**NIPSNAP3A, Nipsnap homolog 3A in Oryctolagus cuniculus [G1SU01]**

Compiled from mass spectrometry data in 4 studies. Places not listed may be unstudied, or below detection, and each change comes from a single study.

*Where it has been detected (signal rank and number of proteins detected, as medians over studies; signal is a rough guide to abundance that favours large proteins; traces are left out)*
liver (Oryctolagus cuniculus with Rabbit haemorrhagic disease virus) | #180 of 1200 (1 study)
heart left ventricle | #370 of 4300 (1 study)
liver | #430 of 800 (3 studies, 150 to 480)